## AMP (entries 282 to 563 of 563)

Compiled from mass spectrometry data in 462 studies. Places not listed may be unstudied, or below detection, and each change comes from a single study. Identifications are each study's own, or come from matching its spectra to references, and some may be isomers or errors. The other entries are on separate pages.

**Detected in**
- spleen macrophages (Mus musculus) [1 study]
- liver macrophages (Mus musculus) [1 study]
- dorsal root ganglion (Mus musculus) [1 study]
- KPC FC1245 cells (Mus musculus) [1 study]
- Panc02 cells (Mus musculus) [1 study]
- cultured kidney cells (Mus musculus) [1 study]
- fetal brain (Mus musculus) [1 study]
- fetal heart (Mus musculus) [1 study]
- fetal liver (Mus musculus) [1 study]
- colon contents (Mus musculus) [1 study]
- HY19636 cells (Mus musculus) [1 study]
- MEL cells (Mus musculus) [1 study]
- erythroid progenitor cells (Mus musculus) [1 study]
- small intestine (Mus musculus) [1 study]
- embryonic liver (Mus musculus) [1 study]
- embryonic cerebrospinal fluid (Mus musculus) [1 study]
- colon mucosa (Mus musculus) [1 study]
- extraocular muscle (Mus musculus) [1 study]
- CAR-T cells (Mus musculus) [1 study]
- CD8 CAR-T cells (Mus musculus) [1 study]
- stomach contents (Mus musculus) [1 study]
- proximal small intestine contents (Mus musculus) [1 study]
- mid small intestine contents (Mus musculus) [1 study]
- peritoneal macrophages (Mus musculus with Salmonella enterica) [1 study]
- feces (Mus musculus with Limosilactobacillus reuteri) [1 study]
- urine (Mus musculus) [1 study]
- bone marrow-derived macrophages (Mus musculus with Escherichia coli) [1 study]
- Pfa1 cells (Mus musculus) [1 study]
- cerebral cortex (Mus musculus) [1 study]
- extensor digitorum longus muscle (Mus musculus) [1 study]
- soleus muscle (Mus musculus) [1 study]
- lung tumor-derived cell lines (Mus musculus) [1 study]
- MPNST cell lines (Mus musculus) [1 study]
- 3T3-L1 cells (Mus musculus) [1 study]
- astrocytes (Mus musculus) [1 study]
- small cell lung cancer cells (Mus musculus) [1 study]
- cultured cells (Nodularia sphaerocarpa) [1 study]
- leaf (Oryza sativa) [1 study]
- whole plant (Oryza sativa) [1 study]
- endothelial cells (Ovis aries) [1 study]
- cultured cells (Phaeodactylum tricornutum) [1 study]
- fruit (Phoenix dactylifera) [1 study]
- infected red blood cells (Plasmodium falciparum with Homo sapiens) [1 study]
- cultured cells (Porphyromonas gingivalis) [1 study]
- cultured cells (Prochlorococcus marinus) [1 study]
- cultured cells (Prochlorococcus marinus with Prochlorococcus phage P-SSP7) [1 study]
- cultured cells (Pseudomonas aeruginosa) [1 study]
- hypothalamus (Rattus norvegicus) [1 study]
- duodenum (Rattus norvegicus) [1 study]
- ileum (Rattus norvegicus) [1 study]
- brain (Rattus norvegicus) [1 study]
- amniotic fluid (Rattus norvegicus) [1 study]
- retina (Rattus norvegicus) [1 study]
- blood serum (Rattus norvegicus) [1 study]
- esophageal epithelium (Rattus norvegicus) [1 study]
- gastrocnemius muscle (Rattus norvegicus) [1 study]
- white adipose tissue (Rattus norvegicus) [1 study]
- kidney (Rattus norvegicus) [1 study]
- lung (Rattus norvegicus) [1 study]
- brown adipose tissue (Rattus norvegicus) [1 study]
- cerebral cortex (Rattus norvegicus) [1 study]
- bone mesenchymal stem cells (Rattus norvegicus) [1 study]
- INS-1 832/13 cells (Rattus norvegicus) [1 study]
- cultured cells (Ruegeria pomeroyi) [1 study]
- cultured cells (Salmonella enterica subsp. enterica serovar Typhimurium) [1 study]
- adult female worms (Schistosoma mansoni) [1 study]
- fruit core (Solanum lycopersicum) [1 study]
- fruit endocarp (Solanum lycopersicum) [1 study]
- fruit locular tissue (Solanum lycopersicum) [1 study]
- fruit mesocarp (Solanum lycopersicum) [1 study]
- fruit placenta (Solanum lycopersicum) [1 study]
- seed (Solanum lycopersicum) [1 study]
- fruit skin (Solanum lycopersicum) [1 study]
- edible part (Solanum lycopersicum) [1 study]
- cultured cells (Streptococcus mutans) [1 study]
- liver (Sus scrofa) [1 study]
- cultured cells (Synechocystis sp.) [1 study]
- cultured cells (Toxoplasma gondii) [1 study]
- tachyzoites (Toxoplasma gondii) [1 study]
- cultured cells (Trypanosoma brucei brucei) [1 study]
- tadpole (Xenopus tropicalis) [1 study]
- whole tadpole (Xenopus tropicalis) [1 study]
- kernel (Zea mays) [1 study]
- endosperm (Zea mays) [1 study]
- leaf (Zea mays) [1 study]
- leaf (Zea mays with Cochliobolus heterostrophus) [1 study]
- gut (microbial community with Mus musculus) [1 study]
- small intestine contents (microbial community with Mus musculus) [1 study]
- cecal contents (microbial community with Mus musculus) [1 study]
- open ocean surface seawater (microbial community) [1 study]
- feces (microbial community with Homo sapiens) [1 study]
- deep chlorophyll maximum (microbial community) [1 study]
- oceanic water column (microbial community) [1 study]

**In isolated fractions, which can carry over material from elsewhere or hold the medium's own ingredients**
- skeletal muscle, mitochondrial matrix (Mus musculus) [2 studies]
- skeletal muscle, extramitochondrial buffer (Mus musculus) [2 studies]
- cultured cells, culture medium (Acinetobacter johnsonii) [1 study]
- cultured cells, culture medium (Acinetobacter radioresistens) [1 study]
- cultured cells, culture medium (Acutalibacter muris) [1 study]
- cultured cells, culture medium (Akkermansia muciniphila) [1 study]
- cultured cells, culture medium (Bacteroides caecimuris) [1 study]
- cultured cells, culture medium (Bifidobacterium animalis) [1 study]
- cultured cells, culture medium (Blautia coccoides) [1 study]
- cultured cells, culture medium (Clostridium innocuum) [1 study]
- cultured cells, culture medium (Enterococcus faecalis) [1 study]
- cultured cells, ethyl acetate extract of culture broth (Escherichia coli) [1 study]
- cultured cells, culture medium (Escherichia coli) [1 study]
- BeWo cells, culture medium (Homo sapiens) [1 study]
- culture medium (Homo sapiens) [1 study]
- erythrocyte culture medium, culture medium (Homo sapiens with Babesia divergens) [1 study]
- lymphoblastoid cell lines, culture medium (Homo sapiens) [1 study]
- cultured cells, culture medium (Muribaculum intestinale) [1 study]
- skeletal muscle, mitochondria (Mus musculus) [1 study]
- heart interstitial fluid, interstitial fluid (Mus musculus) [1 study]
- kidney interstitial fluid, interstitial fluid (Mus musculus) [1 study]
- liver interstitial fluid, interstitial fluid (Mus musculus) [1 study]
- lung interstitial fluid, interstitial fluid (Mus musculus) [1 study]
- mesenchymal stem cells, cytosol (Mus musculus) [1 study]
- mesenchymal stem cells, mitochondria (Mus musculus) [1 study]
- brain, tissue homogenate supernatant (Mus musculus with Staphylococcus aureus) [1 study]
- galea, tissue homogenate supernatant (Mus musculus with Staphylococcus aureus) [1 study]
- periprosthetic tissue, tissue homogenate supernatant (Mus musculus with Staphylococcus aureus) [1 study]
- cultured cells, culture medium (Turicimonas muris) [1 study]
- cultured cells, culture medium (Veillonella parvula) [1 study]
- reactor water, culture medium (microbial community) [1 study]

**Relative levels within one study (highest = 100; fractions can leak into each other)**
- Mus musculus: medulla 100, cerebellum 88, hippocampus 73, cerebral cortex 48, down to midbrain 24
- Mus musculus: heart 100, kidney 55, lung 48, liver 39
- Mus musculus: heart interstitial fluid interstitial fluid 100, liver interstitial fluid interstitial fluid 63, lung interstitial fluid interstitial fluid 17, kidney interstitial fluid interstitial fluid 10

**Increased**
- MDI differentiation day 2 vs undifferentiated [mouse 3T3-L1 cells]: 3.3-fold (n=3)
- MDI differentiation day 4 vs undifferentiated [mouse 3T3-L1 cells]: 2.1-fold (n=3)
- MDI differentiation day 8 vs undifferentiated [mouse 3T3-L1 cells]: 2.1-fold (n=3)
- day 7 of differentiation vs day 0, control siRNA [mouse 3T3-L1 cells]: 1.9-fold (n=3)
- dimethyl-α-KG vs none, Idh3b siRNA, day 7 of differentiation [mouse 3T3-L1 cells]: 1.5-fold (n=3)
- ascorbate vs no ascorbate (24 h) [unpaired adult female Schistosoma mansoni worms cultured in vitro]: 1.9-fold (n=5)
- gemcitabine (50 µM, 72 h) vs DMSO [human AsPC-1 pancreatic cancer cells]: 2.4-fold (n=5)
- gemcitabine plus IBMX vs DMSO [human AsPC-1 pancreatic cancer cells]: 1.6-fold (n=5)
- 5-FU vs untreated, in tumor-bearing mice [blood plasma of BALB/c mice]: 1.8-fold (n=6)
- convalescent COVID-19 with rapidly faded antibodies vs healthy [blood plasma of adult humans]: 2.7-fold (n=30)
- severe COVID-19 vs SARS-CoV-2 negative [serum of patients tested for SARS-CoV-2]: quantified only in Severe (n=15)
- LPS priming and ATP stimulation vs untreated [bone marrow-derived macrophages from mice, cultured with L929-conditioned medium]: 410-fold (n=4)
- BPTES@MNT/PGA-coated titanium vs plain titanium [primary bone mesenchymal stem cells of young male rats cultured on titanium substrates]: 1.7-fold (n=3)
- PTEN, TP53, CDKN2A and CDKN2B knockout vs wild type, both 1 month old [human iPSC-derived brain organoids]: 2-fold (n=5)
- 40 uM Fasnall vs untreated [human BT-474 breast cancer cells (intracellular metabolites)]: 2-fold (n=3)
- 30 h after C. difficile challenge vs before challenge [cecal content of cefoperazone-treated adult C57BL/6 mice]: 4.1-fold (n=7)
- fiber-rich vs fiber-free diet, both colonized with 14SM [cecal contents of BALB/c mice colonized with a 14-member synthetic human gut microbiota]: 3.7-fold (n=4)
- 14SM colonization vs germ-free, both on fiber-free diet [cecal contents of BALB/c mice colonized with a 14-member synthetic human gut microbiota vs cecal contents of germ-free BALB/c mice]: 4.1-fold (n=4)
- 14SM colonization vs germ-free, both on fiber-rich diet [cecal contents of BALB/c mice colonized with a 14-member synthetic human gut microbiota vs cecal contents of germ-free BALB/c mice]: 3.4-fold (n=4)
- embryonic (E14.5) CSF vs adult female CSF, both fresh [fresh cerebrospinal fluid of CD-1 mice vs fresh cerebrospinal fluid of adult CD-1 mice]: 3.9-fold (n=4)
- LPM 20 h vs LPM 4 h [Salmonella Typhimurium ATCC 14028 cells grown in Luria-Bertani medium]: 2.5-fold (n=3)
- 0.7% isobutanol vs no isobutanol [isobutanol-tolerant mutant Escherichia coli strain 38-20-4 grown in NG50 minimal medium]: 3.1-fold (n=3)
- decoyinine (0.1 mg/mL, 15 min) vs DMSO [Enterococcus faecalis OG1RF cultured in FMC-AUG medium to OD600 0.25]: 3.9-fold (n=3)
- 1% CO2 vs ambient CO2 [Synechococcus elongatus PCC 11802 cells grown in shake flasks]: 1.9-fold (n=3)
- co-culture with Streptococcus gordonii vs F. nucleatum alone [Fusobacterium nucleatum subsp. nucleatum ATCC 25586 cells grown in defined medium in a Transwell lower chamber]: 3-fold (n=3)
- codY mutant vs wild type, 3 h [Staphylococcus aureus UAMS-1 cells grown in TSB with 14 mM glucose]: 2.8-fold (n=3)
- Clostridium innocuum culture vs uninoculated medium [culture supernatant of Clostridium innocuum grown anaerobically in modified BHI broth vs uninoculated modified BHI broth processed like culture supernatants]: 2.2-fold (n=4)
- Enterococcus faecalis culture vs uninoculated medium [culture supernatant of Enterococcus faecalis grown anaerobically in modified BHI broth vs uninoculated modified BHI broth processed like culture supernatants]: 1.5-fold (n=4)
- Akkermansia muciniphila culture vs uninoculated medium [culture supernatant of Akkermansia muciniphila grown anaerobically in modified BHI broth vs uninoculated modified BHI broth processed like culture supernatants]: 1.6-fold (n=4)
- Blautia coccoides culture vs uninoculated medium [culture supernatant of Blautia coccoides grown anaerobically in modified BHI broth vs uninoculated modified BHI broth processed like culture supernatants]: 3.6-fold (n=4)
- Babesia divergens infection vs uninfected [culture supernatant of human A+ erythrocyte cultures]: 180-fold (n=5)
- SHIN1 plus inosine vs SHIN1 alone (48 h) [lineage-depleted erythroid progenitor cells from E14.5 mouse fetal liver, expanded in culture]: 3.3-fold (n=3)
- early stage ESCC tumour vs normal tissue [esophageal mucosa tissue from people with or without esophageal squamous cell carcinoma]: 2.1-fold (n=16)
- high-cellulose purified diet with 8% inulin vs low-fiber purified diet, both with anti-PD-1 [feces of female C57BL/6J mice bearing subcutaneous tumors]: 9.3-fold (n=6)
- clock mutant knockout vs control [mouse fibroblast cells]: 2.8-fold (n=4)
- FoxO1 transgenic vs wild type [gastrocnemius muscle of 11-week-old male C57BL/6J mice]: 1.6-fold (n=4)
- anoxia (0.1% O2) vs hypoxia (2% O2) [human HCT-116 colorectal cancer cells, aqueous-phase metabolite extract]: 1.6-fold (n=10)
- isoproterenol vs saline, in control mice [hearts of adult mice]: 2.6-fold (n=4)
- 10 Gy irradiation vs no irradiation, both iron-infused [heart of adult mice]: 1.9-fold (n=5)
- 11 Gy irradiation vs no irradiation, both iron-infused [heart of adult mice]: 3.5-fold (n=5)
- IDH1 R132H vs empty vector, both with DMSO [human HOG oligodendroglioma cells expressing IDH1 R132H vs human HOG oligodendroglioma cells expressing empty vector]: 1.9-fold (n=8)
- ML162 (10 µM, 2 h) vs DMSO [human HT1080 cells]: 2-fold (n=3)
- DCVC (6 h) vs untreated [human HTR-8/SVneo trophoblast cells]: 3-fold (n=5)
- DCVC (12 h) vs untreated [human HTR-8/SVneo trophoblast cells]: 3.4-fold (n=5)
- antimicrobials vs untreated control [intestine of adult zebrafish]: 1.7-fold (n=8)
- FDX2 loss (doxycycline withdrawal for 5 days) vs FDX2 expressed (with doxycycline) [human JHOC5 ovarian cancer cells with doxycycline-inducible FDX2 knockout]: 2.2-fold (n=4)
- Fh1 knockout vs Fh1 floxed, both with Cas9 only [Fh1 floxed mouse kidney epithelial cells expressing Cas9]: 1.9-fold (n=3)
- ndufs2-/- vs wild type [whole 7-day-old zebrafish larvae]: 2.4-fold (n=3)
- human amylin transgenic (HIP) vs wild type [liver of 1-year-old rats]: 7.4-fold (n=10)
- daytime feeding vs night feeding, collected at ZT23 [liver of adult male C57BL/6 mice]: 1.9-fold (n=3)
- Fizz2 vs untreated [human normal lung fibroblasts]: 2.6-fold (n=5)
- hypoxia vs normoxia [bone marrow mesenchymal stem cells from mouse, commercially obtained, cultured]: 2.9-fold (n=4)
- hypoxia vs normoxia [cytosolic fraction of mouse bone marrow mesenchymal stem cells, cultured]: 3.3-fold (n=4)
- chemoresistant NCI/ADR-RES vs chemosensitive parental OVCAR-8 cells [human NCI/ADR-RES cancer cells vs human OVCAR-8 ovarian cancer cells]: 18-fold (n=4)
- MITOx30 (25 µM, 12 h) vs vehicle [human NCI/ADR-RES cancer cells]: 2.1-fold (n=4)
- once-weekly prednisone vs vehicle [quadriceps muscle of 6-month-old male DBA/2J-mdx mice]: 4.3-fold (n=3)
- 8 Gy irradiation vs not irradiated, after saline infusion [red blood cells of mice]: 1.9-fold (n=4)
- 11 Gy irradiation vs not irradiated, after saline infusion [red blood cells of mice]: 1.8-fold (n=4)
- Babesia divergens infection vs uninfected [human A+ erythrocyte cultures (pellets)]: 48-fold (n=4)
- Prdx2 knockout vs wild type, biotin-negative cells at 15 days [red blood cells of adult male C57BL/6 mice]: 4.3-fold (n=4)
- Prdx2 knockout vs wild type, biotin-labelled cells at 15 days [red blood cells of adult male C57BL/6 mice]: 3.3-fold (n=4)
- 42 days of cold storage vs 1 day [leukodepleted packed red blood cells from healthy adult donors in ACD-A/AS-3 additive solution, cold-stored]: 2.8-fold (n=6)
- SC144 vs vehicle, both in monocrotaline rats [right ventricular free wall of adult male rats]: 1.6-fold (n=10)
- SLC31A1 knockout vs intergenic control sgRNA [human SEM leukemia cells]: 2.4-fold (n=6)
- BCS vs vehicle [human SEM leukemia cells]: 3.1-fold (n=3)
- 50 uM BCS for 14 days vs vehicle, in RFP-expressing cells [human SEM leukemia cells expressing RFP]: 3.7-fold (n=3)
- BCS vs vehicle [human SEM leukemia cells]: 3.8-fold (n=3)
- BCS vs vehicle [human SEM leukemia cells]: 2.3-fold (n=3)
- BCS copper chelation (6-8 days) vs vehicle [human SEM B-cell acute lymphoblastic leukemia cells]: 1.8-fold (n=3)
- 19 uM palmitate vs ethanol only, both at 20 min [extramitochondrial buffer of isolated skeletal muscle mitochondria from C57BL/6J mice]: 5.2-fold (n=7)
- rotenone and malonate added to 9 uM palmitate vs 9 uM palmitate alone, both at 20 min [extramitochondrial buffer of isolated skeletal muscle mitochondria from C57BL/6J mice]: 6.2-fold (n=5)
- 20 min vs 0 min of incubation with 9.6 µM palmitic acid [mitochondria isolated from skeletal muscle of female C57BL/6J mice, incubated in vitro with substrates]: 2.6-fold (n=5)
- 5-FU vs untreated, in tumor-bearing mice [skeletal muscle of BALB/c mice]: 1.6-fold (n=6)
- PLX4720 (8 µM, 24 h) vs DMSO [human SKMEL5 subclone SC10 melanoma cells (BRAF-mutated, PLX4720-insensitive)]: 2.1-fold (n=5)
- RSV 15 h vs RSV 0 h [human small airway epithelial cells in culture]: 12-fold (n=3)
- RSV 24 h vs RSV 0 h [human small airway epithelial cells in culture]: 11-fold (n=3)
- etoposide (3 h, no release) vs untreated [human U2OS osteosarcoma cells]: 5.7-fold (n=3)
- PRDX1 knockout vs wild type, both untreated [human U2OS PRDX1 knockout cells vs human U2OS osteosarcoma cells]: 4.6-fold (n=3)
- etoposide (3 h, no release) vs untreated in PRDX1 knockout [human U2OS PRDX1 knockout cells]: 2.5-fold (n=3)

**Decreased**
- antimycin and myxothiazol (24 h) vs ethanol vehicle, in wild-type cells [human 143B osteosarcoma cells]: 1.7-fold (n=3)
- 0.50% MgSO4 vs 0.01% MgSO4 [biofilms of Escherichia coli grown for 72 h in CFA medium]: 1.8-fold (n=5)
- type 1 diabetes (hyperglycemic) vs non-diabetic [blood plasma of non-obese diabetic (NOD) mice]: 1.9-fold (n=30)
- CT26 tumor-bearing vs non-tumor-bearing [blood plasma of BALB/c mice]: 2.1-fold (n=6)
- ketamine anesthesia vs cervical dislocation [serum of adult male C57BL/6J mice]: 6-fold (n=7)
- LPS + IFN-gamma (18 h) vs untreated, in Hif1a knockout cells [bone marrow-derived macrophages from mice]: 2.8-fold (n=4)
- LPS (24 h) vs untreated, in Nos2 knockout [mouse bone marrow-derived macrophages]: 2-fold (n=5)
- PTEN and TP53 knockout vs wild type, both 4 months old [human iPSC-derived brain organoids]: 1.6-fold (n=5)
- bleomycin (1 week) vs saline [bronchoalveolar lavage fluid of adult male C57BL/6 mice]: 38-fold (n=6)
- bleomycin (2 weeks) vs saline [bronchoalveolar lavage fluid of adult male C57BL/6 mice]: 30-fold (n=6)
- bleomycin (4 weeks) vs saline [bronchoalveolar lavage fluid of adult male C57BL/6 mice]: 8.9-fold (n=6)
- G6pd knockout vs G6pd control [activated splenic naive CD8+ T cells from male C57BL/6J mice, cultured with anti-CD3, anti-CD28 and IL-2 for 24 h]: 12-fold (n=3)
- Pgd knockout vs Pgd flox/flox control [activated splenic CD8+ T cells from mice, cultured 24 h with anti-CD3, anti-CD28 and IL-2]: 1.6-fold (n=3)
- streptomycin treatment vs untreated [cecal contents of adult C57BL/6 mice]: 23-fold (n=4)
- ampicillin vs vehicle, both with mock gavage [cecum tissue of 8-week-old female C57BL/6J mice]: 3.1-fold (n=5)
- streptozotocin-induced type 1 diabetes vs vehicle [cortex of microwave-fixed adult mice]: 1.9-fold (n=7)
- LPM virulence-inducing medium (4 h) vs LB rich medium [Salmonella Typhimurium ATCC 14028 cells grown in Luria-Bertani medium]: 3.4-fold (n=3)
- rapamycin vs DMSO, wild-type [Saccharomyces cerevisiae cells grown in YPAD medium]: 1.6-fold (n=4)
- rapamycin vs DMSO, gem1 knockout [Saccharomyces cerevisiae cells grown in YPAD medium]: 2-fold (n=4)
- histone H3 H113N mutant vs wild type [Saccharomyces cerevisiae cells grown in synthetic complete medium]: 3.1-fold (n=5)
- Bacteroides caecimuris culture vs uninoculated medium [culture supernatant of Bacteroides caecimuris grown anaerobically in modified BHI broth vs uninoculated modified BHI broth processed like culture supernatants]: 2.3-fold (n=4)
- Limosilactobacillus reuteri culture vs uninoculated medium [culture supernatant of Lactobacillus reuteri grown anaerobically in modified BHI broth vs uninoculated modified BHI broth processed like culture supernatants]: 17-fold (n=4)
- Enterocloster clostridioformis culture vs uninoculated medium [culture supernatant of Enterocloster clostridioformis grown anaerobically in modified BHI broth vs uninoculated modified BHI broth processed like culture supernatants]: 23-fold (n=4)
- 15 h methionine removal vs 0 h (methionine-supplemented) [met6 knockout Saccharomyces cerevisiae CEN.PK cells]: 2.7-fold (n=3)
- 0.15 mM MnCl2 for 60 min vs untreated, yqgC deletion [Bacillus subtilis CU1065 cells grown in LB]: 1.9-fold (n=3)
- high-dose P-SSP7 infection vs no virus, 24 h [non-axenic Prochlorococcus MED4 cultures with associated heterotrophic bacteria]: 6.9-fold (n=3)
- high-dose P-SSP7 infection vs no virus, 36 h [non-axenic Prochlorococcus MED4 cultures with associated heterotrophic bacteria]: 34-fold (n=3)
- high-dose P-SSP7 infection vs no virus, 48 h [non-axenic Prochlorococcus MED4 cultures with associated heterotrophic bacteria]: 9.2-fold (n=3)
- amoxicillin vs vehicle [luminal contents of the distal small intestine of C57BL/6 mice]: 6.7-fold (n=6)
- SHIN1 (48 h) vs vehicle [lineage-depleted erythroid progenitor cells from E14.5 mouse fetal liver, expanded in culture]: 3.7-fold (n=3)
- 8 Gy irradiation vs not irradiated, both after iron dextran infusion [stool of mice]: 5.2-fold (n=4)
- white-fleshed vs orange-fleshed cultivars [fruit flesh of loquat cultivars]: 2.4-fold (n=7)
- day 7 vs day 3 post-infection [galea homogenate supernatant from C57BL/6J mice with S. aureus craniotomy infection]: 4.8-fold (n=5)
- day 14 vs day 3 post-infection [galea homogenate supernatant from C57BL/6J mice with S. aureus craniotomy infection]: 9.5-fold (n=5)
- hypoxia (2% O2) vs normoxia (21% O2) [human HCT-116 colorectal cancer cells, aqueous-phase metabolite extract]: 2-fold (n=10)
- continuous isoflurane anesthesia vs cervical dislocation [heart of adult male C57BL/6J mice]: 5-fold (n=8)
- pentobarbital anesthesia vs cervical dislocation [heart of adult male C57BL/6J mice]: 2.4-fold (n=8)
- sorafenib (30 mg/kg, two weeks) vs vehicle [heart tissue of FVB/N mice]: 1.6-fold (n=10)
- CHCHD10 S55L mutant vs wild type at 125 days [heart tissue of mice]: 5.8-fold (n=6)
- CHCHD10 S55L mutant vs wild type at 225 days [heart tissue of mice]: 4.2-fold (n=5)
- LPS (3 mg/kg, 18 h) vs sham control [hearts of young adult (10-week-old) male C57BL/6J mice]: 1.7-fold (n=6)
- CHCHD10 S59L/+ knock-in vs wild type [heart of symptomatic mice]: 3.2-fold (n=12)
- buthionine sulfoximine (250 µM, 24 h) vs untreated, both in medium without β-mercaptoethanol [rat INS-1 832/13 insulinoma cells cultured in medium without β-mercaptoethanol]: 1.6-fold (n=5)
- fragile X syndrome vs isogenic control [human iPSC-derived forebrain excitatory neurons after 4 weeks of maturation]: 1.5-fold (n=3)
- 1000 nM methotrexate (24 h) vs vehicle [human K562 cells]: 4.5-fold (n=10)
- SHIN1 (1.25 uM, 48 h) vs vehicle, both in 2000 nM folic acid [human K562 cells]: 1.6-fold (n=3)
- 38°C vs 28°C growth, mock-inoculated [leaves of 14-day-old maize plants]: 24-fold (n=5)
- continuous isoflurane anesthesia vs cervical dislocation [liver of adult male C57BL/6J mice]: 1.7-fold (n=8)
- chronic 5% CCl4 vs olive oil control [liver of mice]: 1.7-fold (n=6)
- chronic 10% CCl4 vs olive oil control [liver of mice]: 1.9-fold (n=6)
- acute 5% CCl4 vs olive oil control [liver of mice]: 2.2-fold (n=6)
- GalNAc-siChREBP vs GalNAc-siCtrl [liver of male obese-prone CD Sprague Dawley rats fed a high-fat/high-sucrose diet]: 2-fold (n=4)
- 100 nM OT82 vs untreated [human MDS-L myelodysplastic syndrome cells]: 2.4-fold (n=4)
- SHIN1 (1.25 uM) vs vehicle, both in 2000 nM folic acid [mouse erythroleukemia (MEL) cells]: 1.6-fold (n=3)
- 100 nM folic acid for 2 days vs 2,000 nM folic acid [mouse erythroleukemia (MEL) cells in culture]: 1.6-fold (n=4)
- amoxicillin vs vehicle [luminal contents of the mid small intestine of C57BL/6 mice]: 4.9-fold (n=6)
- 02:00 vs 14:00 sampling time [particulate microbial community from surface seawater (15 m) of the North Pacific Subtropical Gyre]: 2.2-fold (n=17)
- bilirubin (41 µM, 12 h) vs DMSO, infected cells [human red blood cells cultured in vitro]: 1.7-fold (n=5)
- BCS with CuCl2 rescue vs BCS alone [human SEM leukemia cells]: 3.2-fold (n=3)
- AOX overexpression vs RFP, both treated with 50 uM BCS [human SEM leukemia cells overexpressing AOX vs human SEM leukemia cells expressing RFP]: 3.6-fold (n=3)
- CT26 tumor-bearing vs non-tumor-bearing [skeletal muscle of BALB/c mice]: 2.2-fold (n=6)
- 10 Gy irradiation vs not irradiated, both saline-infused [spleen of mice]: 1.9-fold (n=4)
- 11 Gy irradiation vs not irradiated, both saline-infused [spleen of mice]: 2.6-fold (n=4)
- 7 Gy irradiation vs not irradiated, both iron-infused [spleen of mice]: 1.6-fold (n=5)
- 9 Gy irradiation vs not irradiated, both iron-infused [spleen of mice]: 3-fold (n=5); this study has 2 more such comparisons
- sodium fluoroacetate (500 µM, 3 d) vs solvent control [Toxoplasma gondii tachyzoites grown in human myotube cultures and filter-purified]: 6.2-fold (n=3)

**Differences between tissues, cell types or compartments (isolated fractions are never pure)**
- portal vein plasma vs cardiac plasma, both on chow diet [Mus musculus blood plasma]: 3.8-fold lower (n=8)
- galea vs brain, day 3 post-infection [Mus musculus tissue homogenate supernatant]: 2.7-fold higher (n=5)
- kidney vs liver [Mus musculus]: 2-fold lower (n=3)
- kidney vs heart [Mus musculus]: 2.5-fold lower (n=8)
- kidney vs heart interstitial fluid [Mus musculus interstitial fluid]: 12-fold lower (n=8)
- liver vs heart [Mus musculus]: 3-fold lower (n=8)
- liver vs heart interstitial fluid [Mus musculus interstitial fluid]: 2.2-fold lower (n=8)
- lung vs heart [Mus musculus]: 2.1-fold lower (n=7)
- lung vs heart interstitial fluid [Mus musculus interstitial fluid]: 4.1-fold lower (n=8)
- 175 m vs deep chlorophyll maximum [suspended particulate matter from the North Pacific Subtropical Gyre collected on 0.2 um filters]: 17-fold lower (n=33)